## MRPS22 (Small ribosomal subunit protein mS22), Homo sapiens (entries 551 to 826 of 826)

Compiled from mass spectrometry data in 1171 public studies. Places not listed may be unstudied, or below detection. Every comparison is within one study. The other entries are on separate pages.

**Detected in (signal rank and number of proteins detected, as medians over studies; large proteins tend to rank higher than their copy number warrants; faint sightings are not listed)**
- SUIT-2 cells [rank 1500 of 2100 (1 study)]
- epidermis of skin equivalent [rank 1900 of 3700 (1 study)]
- right atrial appendage [rank 2000 of 3900 (1 study)]
- AC16 cells (Homo sapiens with Severe acute respiratory syndrome coronavirus 2) [rank 2100 of 4400 (1 study)]
- NCI-H929 cells [rank 3000 of 8500 (1 study)]
- pancreatic islets [rank 2400 of 5800 (2 studies, 1700 to 3200)]
- dermal fibroblasts [rank 2500 of 5800 (7 studies, 1500 to 3900)]
- bone marrow leukemic blasts [rank 1500 of 2200 (1 study)]
- C1R cells [rank 1500 of 2200 (1 study)]
- ABC-1 cells [rank 1900 of 3300 (1 study)]
- synovial fibroblasts [rank 2500 of 6000 (1 study)]
- teratoma [rank 1900 of 3400 (1 study)]
- breast [rank 2600 of 6600 (2 studies, 1800 to 3500)]
- hepatic stellate cells [rank 2600 of 6400 (1 study)]
- stem cell-derived cardiomyocyte aggregates [rank 2100 of 4000 (1 study)]
- THP-1 macrophages [rank 2400 of 5500 (6 studies, 1500 to 4400)]
- peripheral blood mononuclear cells [rank 2600 of 6100 (4 studies, 2300 to 2600)]
- ChiPS4 cells [rank 2000 of 3900 (1 study)]
- MKN cells [rank 1500 of 2200 (1 study)]
- skin [rank 2400 of 5200 (3 studies, 2400 to 3700)]
- LOUCY cells [rank 2000 of 3600 (1 study)]
- HMEC-1 cells [rank 1900 of 3300 (1 study)]
- mesangial cells [rank 2700 of 6800 (1 study)]
- peripheral blood leukocytes [rank 2100 of 4100 (1 study)]
- HGEK-16 gingival keratinocytes (Homo sapiens with Aggregatibacter actinomycetemcomitans) [rank 1900 of 3300 (1 study)]
- skin fibroblasts [rank 2200 of 4300 (8 studies, middle half 2000 to 2700)]
- SEM cells [rank 3000 of 8100 (1 study)]
- PeTa cells [rank 2000 of 3700 (1 study)]
- HGEK-16 gingival keratinocytes (Homo sapiens with Aggregatibacter aphrophilus with Aggregatibacter actinomycetemcomitans) [rank 1900 of 3300 (1 study)]
- brain [rank 2400 of 5100 (3 studies, 1800 to 3200)]
- bone marrow mesenchymal stromal cells [rank 2300 of 4800 (2 studies, 2100 to 2600)]
- iPSC-derived macrophages [rank 2300 of 4500 (4 studies, 1500 to 2900)]
- MCF7-TR cells [rank 1900 of 3100 (1 study)]
- blood outgrowth endothelial cells [rank 3100 of 8300 (1 study)]
- Patu-T cells [rank 1800 of 2800 (1 study)]
- honeycomb cyst airway [rank 2000 of 3500 (1 study)]
- bronchial epithelial cells (Homo sapiens with Severe acute respiratory syndrome-related coronavirus) [rank 2500 of 5400 (1 study)]
- HGEK-16 gingival keratinocytes (Homo sapiens with Aggregatibacter aphrophilus) [rank 2000 of 3300 (1 study)]
- pancreatic stellate cells [rank 2200 of 4200 (1 study)]
- cortical organoids [rank 2400 of 4900 (4 studies, 1500 to 2700)]
- bronchial epithelial cells (Homo sapiens with Severe acute respiratory syndrome coronavirus 2) [rank 2500 of 5400 (1 study)]
- CD4+ CAR-T cells [rank 2500 of 5100 (1 study)]
- vertebra [rank 2600 of 5700 (1 study)]
- germinal vesicle oocytes [rank 2700 of 6000 (1 study)]
- craniopharyngioma [rank 2100 of 3600 (1 study)]
- jejunal mucosa [rank 2800 of 6400 (1 study)]
- myotubes [rank 2100 of 3700 (2 studies, 1300 to 2900)]
- soleus muscle [rank 2400 of 4700 (2 studies, 1200 to 3600)]
- LPS141 cells [rank 2900 of 6600 (1 study)]
- memory T cells [rank 2600 of 5500 (1 study)]
- bronchial epithelial cells [rank 2400 of 4600 (2 studies)]
- hepatocytes [rank 2300 of 4300 (6 studies, 1700 to 2700)]
- NCI-H1650 cells [rank 2000 of 3300 (1 study)]
- LGG275 astrocytoma cells [rank 2600 of 5300 (1 study)]
- MKL-1 cells (Homo sapiens with Merkel cell polyomavirus) [rank 2200 of 3900 (1 study)]
- kidney organoids [rank 2300 of 4200 (1 study)]
- 2102Ep cells [rank 2000 of 3200 (1 study)]
- lung tumor [rank 2700 of 5700 (4 studies, 1700 to 3100)]
- UPMM3 cells [rank 2000 of 3200 (1 study)]
- adipose tissue mast cells [rank 2000 of 3000 (1 study)]
- EGI-1 cells [rank 2700 of 5800 (1 study)]
- CD3+ T cells [rank 2000 of 3100 (1 study)]
- dentate gyrus [rank 2500 of 4900 (1 study)]
- SaOS-2 cells [rank 3000 of 7000 (1 study)]
- pancreatic tumor [rank 3300 of 8200 (2 studies, 3000 to 3600)]
- temporal cortex [rank 2500 of 4800 (2 studies, 2400 to 2700)]
- skin mast cells [rank 2000 of 2900 (1 study)]
- pelvis [rank 2700 of 5400 (1 study)]
- IMR-90 cells [rank 3200 of 7500 (1 study)]
- testis [rank 2800 of 5700 (1 study)]
- induced regulatory T cells [rank 2200 of 3500 (1 study)]
- 92-1 cells [rank 2000 of 2900 (1 study)]
- synovial membrane [rank 3100 of 7000 (1 study)]
- activated CD4+ T cells [rank 2200 of 3400 (1 study)]
- naive T cells [rank 2700 of 5400 (1 study)]
- mature monocyte-derived dendritic cells (Homo sapiens with human herpesvirus 1) [rank 2300 of 3800 (1 study)]
- SK-MEL-239 cells [rank 2600 of 4700 (1 study)]
- SKOV3-IP1 cells [rank 3000 of 6300 (1 study)]
- intestinal organoid monolayers (Homo sapiens with microbial community) [rank 3000 of 6300 (1 study)]
- mammary epithelial and breast cancer cell lines [rank 2500 of 4300 (1 study)]
- Tig120 fibroblasts [rank 2200 of 3500 (1 study)]
- skull bone marrow [rank 2500 of 4300 (1 study)]
- liver [rank 2700 of 4800 (16 studies, middle half 2300 to 2800)]
- high-grade glioma [rank 2600 of 4600 (1 study)]
- tonsil [rank 2700 of 5000 (1 study)]
- skull [rank 2700 of 5100 (1 study)]
- adipose-derived stem cells [rank 2100 of 3100 (1 study)]
- pluripotent stem cell-derived neurons [rank 2500 of 4100 (1 study)]
- thyroid gland [rank 2500 of 4100 (2 studies, 2400 to 2500)]
- hippocampus [rank 2500 of 4100 (1 study)]
- exocrine pancreas [rank 3000 of 5800 (2 studies, 2600 to 3300)]
- D283 Med cells [rank 3800 of 9600 (1 study)]
- chronic lymphocytic leukemia cells [rank 2400 of 3800 (3 studies, 1600 to 2500)]
- cerebral cortex [rank 2900 of 5500 (4 studies, 2100 to 3700)]
- low-grade serous ovarian cancer cells [rank 2300 of 3400 (1 study)]
- CD8+ CAR-T cells [rank 3200 of 6400 (1 study)]
- thoracic aorta [rank 3300 of 6800 (1 study)]
- macrophages [rank 2400 of 3600 (2 studies, 2200 to 2700)]
- meibomian gland carcinoma cells [rank 2500 of 3800 (1 study)]
- lung microvascular endothelial cells [rank 2800 of 4600 (1 study)]
- vertebra bone marrow [rank 3100 of 5400 (1 study)]
- perirhinal cortex [rank 3000 of 4900 (1 study)]
- pancreatic stroma [rank 3100 of 5300 (1 study)]
- cardiac fibroblasts [rank 2700 of 3900 (1 study)]
- 2-cell embryo [rank 3300 of 6100 (1 study)]
- cerebellum [rank 2600 of 3800 (1 study)]
- brainstem [rank 2700 of 4000 (1 study)]
- hippocampal graft (Homo sapiens with Mus musculus) [rank 3800 of 7600 (1 study)]
- dental pulp stem cells [rank 2900 of 4400 (1 study)]
- oral squamous cell carcinoma [rank 3000 of 4600 (1 study)]
- frontal cortex [rank 3300 of 5500 (2 studies, 2500 to 4200)]
- substantia nigra [rank 3200 of 5000 (2 studies, 3000 to 3400)]
- SK-OV-3 cells [rank 3200 of 4800 (3 studies, 1900 to 3300)]
- articular chondrocytes [rank 3900 of 7200 (1 study)]
- head and neck squamous cell carcinoma tumor [rank 4400 of 9200 (1 study)]
- melanoma [rank 3900 of 7400 (2 studies, 3300 to 4600)]
- iPSC-derived cortical neurons [rank 3400 of 5500 (2 studies, 2800 to 4000)]
- iPSC-derived midbrain progenitor cells [rank 3800 of 6700 (1 study)]
- entorhinal cortex [rank 3300 of 4800 (1 study)]
- pleura [rank 3500 of 5500 (1 study)]
- brain organoids (Homo sapiens with Oropouche virus) [rank 3500 of 5200 (1 study)]
- metastatic pancreatic ductal adenocarcinoma tumor [rank 4000 of 7000 (1 study)]
- THP-1 macrophages (Homo sapiens with Vaccinia virus) [rank 4100 of 7200 (1 study)]
- cultured adipocytes [rank 3800 of 6000 (1 study)]
- white matter [rank 4400 of 6900 (1 study)]
- hESC-derived organoids [rank 4500 of 7200 (1 study)]

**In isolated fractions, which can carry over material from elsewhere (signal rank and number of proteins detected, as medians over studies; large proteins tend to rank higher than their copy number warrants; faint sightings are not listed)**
- HEK293T cells, mitoribosomes [rank 13 of 580 (1 study)]
- PC-3 cells, membranes [rank 150 of 4600 (1 study)]
- K562 cells, mitochondria [rank 140 of 3100 (1 study)]
- HEK293T cells, mitochondria [rank 180 of 2800 (3 studies, 180 to 250)]
- HCT116 cells, mitochondria [rank 110 of 1000 (1 study)]
- U2OS cells, mitochondrial membranes [rank 220 of 3600 (1 study)]
- HEK293 cells, polysome fractions 9-10 [rank 220 of 2900 (1 study)]
- SH-SY5Y cells, mitochondria [rank 260 of 3000 (1 study)]
- HEK293 cells, mitochondria [rank 270 of 2900 (7 studies, 120 to 780)]
- K562 cells, mitochondria soluble fraction [rank 250 of 2200 (1 study)]
- U2OS cells, mitochondria-enriched membranes [rank 340 of 3900 (1 study)]
- HAP1 cells, mitochondria [rank 290 of 2700 (1 study)]
- melanoma cells, 40S ribosomal subunits [rank 130 of 460 (1 study)]
- fibroblasts, mitochondria [rank 320 of 2300 (1 study)]
- HEK293F cells, microsomes [rank 410 of 3500 (1 study)]
- K562 cells, lysosomal insoluble fraction [rank 440 of 3600 (1 study)]
- mammary epithelial cells, ribosomes [rank 220 of 880 (1 study)]
- U2OS cells, mitochondria [rank 360 of 2100 (1 study)]
- HEK293 cells, polysome fractions 11-20 [rank 400 of 2300 (1 study)]
- induced pluripotent stem cells, mitochondria-enriched membranes [rank 550 of 3300 (1 study)]
- umbilical vein endothelial cells, mitochondria [rank 520 of 2900 (1 study)]
- RS4;11 cells, cell surface [rank 530 of 2600 (1 study)]
- MIA PaCa-2 cells, membranes [rank 500 of 2300 (1 study)]
- DOK cells, migrasomes [rank 510 of 2300 (1 study)]
- RPE1 cells, chromatin [rank 750 of 4600 (1 study)]
- fibroblasts, organelles [rank 970 of 6700 (1 study)]
- HD-MB03 cells, nucleus [rank 550 of 2200 (1 study)]
- HEK293 cells, nucleoplasm [rank 730 of 3700 (2 studies, 710 to 750)]
- AMO-1 cells, cell surface [rank 760 of 3400 (1 study)]
- K562 cells, lysosomes [rank 820 of 3700 (1 study)]
- fibroblasts, organelles (Homo sapiens with Murine respirovirus) [rank 1100 of 6700 (1 study)]
- EBV B lymphoblastoid cells, cell surface [rank 710 of 2700 (1 study)]
- HCT116 cells, cytoplasm [rank 700 of 2700 (1 study)]
- SH-SY5Y cells, cell surface [rank 680 of 2300 (1 study)]
- retinal pigment epithelium, mitochondria-enriched fraction [rank 980 of 4100 (1 study)]
- HEK293 cells, soluble fraction [rank 1000 of 4300 (1 study)]
- Huh7 cells, cytoplasm [rank 1200 of 5700 (1 study)]
- U2OS cells, microtubule-enriched residue [rank 830 of 2800 (1 study)]
- engineered vascular tissue, ECM-enriched extract (guanidine) [rank 1400 of 7800 (1 study)]
- fibroblasts, nucleus [rank 1300 of 6600 (1 study)]
- HCT116 cells, nucleus [rank 1100 of 4100 (2 studies, 900 to 1200)]
- glioblastoma cells, mitochondria-associated membranes [rank 1500 of 7500 (1 study)]
- IMR-90 cells, insoluble fraction [rank 1500 of 7300 (1 study)]
- fibroblasts, nucleus (Homo sapiens with Murine respirovirus) [rank 1500 of 6600 (1 study)]
- K562 cells, NP-40-soluble fraction [rank 1300 of 5400 (1 study)]
- SK-N-AS cells, plasma membrane [rank 1300 of 4400 (1 study)]
- LAPC-4 cells, extracellular vesicles [rank 1500 of 5600 (1 study)]
- angular gyrus, sarkosyl-insoluble fraction [rank 1700 of 7500 (1 study)]
- BLaER1 cells, chromatin [rank 1400 of 4800 (1 study)]
- HEK293T cells, microsomes [rank 1700 of 6400 (1 study)]
- iPSC-derived cardiac fibroblast matrix, decellularized extracellular matrix [rank 1700 of 5700 (1 study)]

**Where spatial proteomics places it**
- mitochondrion [U2OS cells, Flp-In 293 cells, MRC-5 cells, fibroblasts, HFFF2 cells, HEK293 cells, SGBS adipocytes, THP-1 cells, iNeurons, iPSC-CMs, CFBE41o- cells, A549 cells]

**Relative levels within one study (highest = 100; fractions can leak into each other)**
- SK-BR-3 cells 100, LCC2 cells 61, HCC1937 cells 59, MCF7 cells 59, down to HCC70 cells 50
- RKO cells 100, induced pluripotent stem cells 69, HT-29 cells 55
- RS4;11 cells cell surface 100, EBV B lymphoblastoid cells cell surface 58, SEM cells cell surface 52, REH cells cell surface 42, down to SUP-B15 cells cell surface 12
- HL-60 cells 100, ME-1 cells 78, PLB-985 cells 75, SIG-M5 cells 73, down to UT-7 cells 31
- KYSE-270 cells 100, SU.86.86 cells 63, TT cells 34, COR-L24 cells 19
- fractions of trophectoderm stem cells: nanovesicles 100, whole 33
- HepG2 cells 100, HuH-1 cells 78, PH5CH hepatocytes 72, HuH-6 cells 69, down to Huh7 cells 48
- PANC-1 cells 100, Panc 10.05 cells 78, HPAC cells 74, SW1990 cells 69, down to MIA PaCa-2 cells 57
- HepG2 cells 100, HuH-1 cells 79, PH5CM-LTb1 cells 77, PH5CH cells 72, down to Hep3B cells 47
- NIH:OVCAR-3 cells 100, JHOC-5 cells 99, OVSAHO cells 98, ES-2 cells 93, down to SK-OV-3 cells 32
- MCF10A cells 100, BT-549 cells 35, MDA-MB-231 cells 26
- fractions of HEK293T cells: whole 100, microsomes 49, REEP5-positive ER membrane vesicles 30
- fractions of MDA-MB-231 cells: motile vesicles 100, blebbisomes 54, large extracellular vesicles 37, small extracellular vesicles 1

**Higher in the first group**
- human bone marrow-derived mesenchymal stromal cells expanded in culture; adipogenic differentiation (14 days) vs undifferentiated: 2.4-fold (n=5)
- human neocortex-derived neuroepithelial stem cell cultures; 90 days of differentiation vs undifferentiated stem cells: 1.6-fold (n=3)
- adipocytes differentiated in culture from stromal vascular fraction cells of human subcutaneous adipose tissue; rosiglitazone vs solvent control: 2.4-fold (n=7)
- human HFF-1 foreskin fibroblasts; HCMV infection (72 h) vs mock, in wild-type cells: 1.5-fold (n=4)
- human HL-60 acute myeloid leukemia cells; venetoclax-azacitidine resistant subline vs parental: 1.5-fold (n=4)
- human HMC3 microglial cells; narciclasine (24 h) vs DMSO: 1.6-fold (n=3)
- human HMC3 microglial cells; Torin2 (24 h) vs DMSO: 1.7-fold (n=3)
- human iPSC-derived cardiomyocytes; day 60 vs day 5 of maturation, wild type: 3.2-fold (n=3)
- human Ff-I01 iPSCs differentiated into hepatocyte-like cells in 2D culture; day 17 of differentiation vs day 0 iPSCs: 2-fold (n=2)
- immortalized human KM155C25 skeletal muscle satellite cells; differentiation day 3 (72 h) vs proliferating myoblasts (day -1): 1.3-fold (n=3)
- immortalized human KM155C25 skeletal muscle satellite cells; differentiation day 4 (96 h) vs proliferating myoblasts (day -1): 1.3-fold (n=3)
- liver tissue from patients with hepatocellular carcinoma; hepatocellular carcinoma tumor vs adjacent non-tumor tissue: 2-fold (n=124)
- immune cell-depleted cell pellets (tumor, hepatocyte and stromal cells) from liver tissue of patients with hepatocellular carcinoma; hepatocellular carcinoma tumor vs adjacent non-tumorous liver: 2.2-fold (n=29)
- human MM.1S multiple myeloma cells; E14 (1 µM, 18 h) vs DMSO: 1.9-fold (n=4)
- immortalized human skeletal muscle cells (7304.1 line) in differentiation medium vs immortalized human skeletal muscle cells (7304.1 line) in proliferation medium; differentiation medium vs proliferation medium: quantified only in differentiated control (n=3)
- pancreatic cells differentiated in vitro from human embryonic stem cell line HUES8; day 59 duct-like organoids vs day 13 pancreatic progenitors: 1.5-fold (n=3)
- vastus lateralis skeletal muscle of adult women; long-term endurance training vs untrained, in women: 1.4-fold (n=8)

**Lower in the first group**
- human 22Rv1 prostate cancer cells; PeS-9 (4 µM, 48 h) vs DMSO vehicle: 2.5-fold (n=3)
- human A1847 ovarian cancer cells; thalidomide-degrader-resistant vs parental: 1.6-fold (n=4)
- human ASC/TERT1 adipose-derived mesenchymal stem cells carrying an empty vector; osteogenic induction for 14 days vs growth medium (day 0), mock control cells: 1.6-fold (n=3)
- human BT-549 breast cancer cells vs human MCF-10A breast epithelial cells; BT-549 triple-negative breast cancer cells vs non-tumorigenic MCF-10A cells: 2.7-fold (n=9)
- cultured human cancer cells; IMT1 (48 h) vs untreated: 1.7-fold (n=5)
- cultured human cancer cells; IMT1 (96 h) vs untreated: 2.4-fold (n=5)
- human cerebral organoids derived from stem cells; day 25 vs day 0 of differentiation: 1.6-fold (n=4)
- human cerebral organoids derived from stem cells; day 43 vs day 0 of differentiation: 1.6-fold (n=4)
- human cerebral organoids derived from stem cells; day 70 vs day 0 of differentiation: 2-fold (n=4)
- human cerebral organoids derived from stem cells; day 120 vs day 0 of differentiation: 2.1-fold (n=4)
- human DLD-1 colon cancer cells; 40 µM berberine vs DMSO control: 2-fold (n=3, technical repeats)
- human DU145 prostate cancer cells; GC7 vs untreated: 6.3-fold (n=3)
- embryoid bodies differentiated from human hi12 iPSCs vs human hi12 induced pluripotent stem cells; embryoid bodies vs iPSCs: 1.6-fold (n=3)
- embryoid bodies differentiated from human HS980 embryonic stem cells vs human HS980 embryonic stem cells; embryoid body differentiation vs undifferentiated stem cells: 1.3-fold (n=3)
- human HCT116 colorectal cancer cells; CSC-enriched spheroids in serum-free 3D culture vs adherent parental cells in serum-containing medium: 1.6-fold (n=3)
- human HEK293 cells; MRPS27 knockout vs wild type: 2.6-fold (n=4)
- human HEK293 cells; MRPS31 knockout vs wild type: 2.7-fold (n=4)
- mitochondria isolated from human HEK293 cells; GTPBP8 knockout vs wild type: 1.6-fold (n=3)
- human HEK293 cells; MFN2 knockout vs wild type: 1.6-fold (n=5)
- human HEK293 cells; COX6B1 knockout vs wild type: 2.2-fold (n=3)
- human HEK293 cells; ATP5F1B knockout vs wild type: 1.8-fold (n=3)
- human HEK cells with inducible His-tagged SPG7; doxycycline-induced SPG7 E409Q vs uninduced (DMSO): 1.5-fold (n=5)
- human HEK293T cells; chronic heat stress 39 °C for 4 days vs 37 °C, Hsp90α knockout: 1.9-fold (n=3)
- human HEK293T cells; chronic heat stress 39 °C for 4 days vs 37 °C, Hsp90β knockout: 1.8-fold (n=3)
- human HEK293T cells; MLN4924 vs DMSO in complete medium: 1.7-fold (n=4)
- immature hepatocytes (day 16 of differentiation) derived from human embryonic stem cells; HNF4A DNA-binding domain deletion vs wild type, at day 16: 1.7-fold (n=4)
- human HT-1080 fibrosarcoma cells; elesclomol with CuCl2 vs vehicle (DMSO): 1.5-fold (n=3)
- human HT-29 colorectal adenocarcinoma cells; 25 µM mitragynine (24 h) vs DMSO vehicle: 1.5-fold (n=5)
- human hTERT RPE-1 retinal pigment epithelial cells; ionizing radiation-induced senescence vs proliferating cells: 1.6-fold (n=4)
- human imBMEP-A immortalized bone marrow erythroid progenitor cells; day 7 vs day 0 of differentiation: 2.2-fold (n=8)
- proliferative early-passage human IMR90 lung fibroblasts; hydrogen peroxide (2 h, lysed 24 h later) vs untreated: 1.8-fold (n=3)
- human hiPSC-derived Ngn2-induced neurons vs human hiPSCs; Ngn2-induced neurons (18 days) vs hiPSCs: 1.8-fold (n=2)
- H9 human embryonic stem cells differentiating into induced neurons by NGN2 induction; day 8 vs day 0 of neuronal differentiation: 1.3-fold (n=2)
- H9 human embryonic stem cells differentiating into induced neurons by NGN2 induction; day 10 vs day 0 of neuronal differentiation: 1.4-fold (n=2)
- H9 human embryonic stem cells differentiating into induced neurons by NGN2 induction; day 12 vs day 0 of neuronal differentiation: 1.5-fold (n=2)
- intestinal biopsies (ileum or colon) from newly diagnosed, treatment-naive patients and healthy controls; Crohn's disease vs healthy control: 1.6-fold (n=67)
- human KOLF2.1J iPSCs differentiated into neurons in culture; day 28 of neuronal differentiation vs undifferentiated iPSCs: 1.6-fold (n=5)
- NP-40-soluble proteins of human K562 cells; heat shock (3 h recovery) vs mock shock: 1.5-fold (n=3)
- lysosomes isolated by Lyso-IP from human K562 CRISPRi cells (total lysosomal extract); MYLIP knockdown vs non-targeting control: 1.3-fold (n=3)
- lysosomes isolated by Lyso-IP from human K562 CRISPRi cells (total lysosomal extract); ATP6V1E1 knockdown vs non-targeting control: 1.6-fold (n=3)
- kidney organoids differentiated from human induced pluripotent stem cells; day 34 vs day 22 of differentiation: 1.5-fold (n=3)
- human LUHMES cells differentiated towards neurons in culture; day 15 of differentiation vs day 0, wild type: 2.1-fold (n=3)
- human MCF10A cells; TGF-β1 (10 days) vs untreated: 1.4-fold (n=2)
- human MDA-MB-231 breast cancer cells; Melbourne Medium vs conventional DMEM, both in 2D culture: 1.9-fold (n=4)
- human MDA-MB-231 triple-negative breast cancer cells; TR-57 (150 nM, 48 h) vs DMSO vehicle: 6.9-fold (n=11)
- human MDA-MB-231 breast cancer cells vs human MCF-10A breast epithelial cells; MDA-MB-231 triple-negative breast cancer cells vs non-tumorigenic MCF-10A cells: 3.7-fold (n=9)
- human PC3 prostate cancer cells vs human RWPE-1 benign prostate epithelial cells; PC3 prostate cancer cells vs benign RWPE-1 cells, both in MEM: 1.5-fold (n=3)
- human ReNcell neural stem cells differentiated into neurons; day 8 vs day 0 of neuronal induction, 2D culture: 1.7-fold (n=2)
- in vitro differentiated human SGBS adipocytes; 10 µM TBBPA vs DMSO (8 days): 1.6-fold (n=4)
- human SUM159 breast cancer cells; MZ1-resistant vs parental: 1.7-fold (n=4)
- human U1 promonocytic cells latently infected with HIV-1; DON plus prostratin vs untreated: 1.4-fold (n=3)
- tissue-engineered human veins; reconditioning with whole blood vs decellularized: 1.6-fold (n=15)

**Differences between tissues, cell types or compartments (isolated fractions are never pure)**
- Homo sapiens; primary adipocytes vs stromal vascular fraction: 1.6-fold higher (n=7)
- Homo sapiens CD4+ T cells; membrane/organelle fraction vs cytosol, resting cells: 4.9-fold higher (n=3)
- Homo sapiens cultured cells; nucleus vs cytoplasm in mock-infected cells: 1.5-fold lower (n=4)
- Homo sapiens; fibroblasts vs embryonic stem cells: 1.7-fold lower (n=3)
- Homo sapiens foreskin fibroblasts; nuclear vs cytoplasmic fraction, mock-infected: 2.2-fold lower (n=3)
- human HEK293T cells expressing cleavable epitope-tagged REEP5; microsomes vs cell lysate: 2.2-fold lower (n=3)
- human HEK293T cells expressing cleavable epitope-tagged SEC61b; microsomes vs cell lysate: 1.9-fold lower (n=3)
- Homo sapiens; Huh-7 Lunet hepatoma cells vs HEK293 cells: 2.7-fold lower (n=4)
- Homo sapiens iPSC-derived cortical neurons; neurites vs somata, wild-type ZNF804A: 1.6-fold lower (n=5)
- extracellular vesicles from human MDA-MB-231 breast cancer cells; MoVes vs small EVs: 68-fold higher (n=3)
- human neural stem cells; nucleus vs whole cell input: 1.6-fold lower (n=4)
- human neural stem cells; nucleus vs cytosol: 1.6-fold lower (n=4)
- Homo sapiens; RKO cells vs iPSCs: 1.5-fold higher (n=3)
- Homo sapiens; subacromial bursa vs supraspinatus tendon: 1.7-fold higher (n=7)
- human SW620 colorectal cancer cells; small membrane-bound remnants vs cell lysate: quantified only in SW620 lysate (n=3)
- Homo sapiens trophectoderm stem cells; extruded nanovesicles vs whole cell lysate: 2.5-fold higher (n=5)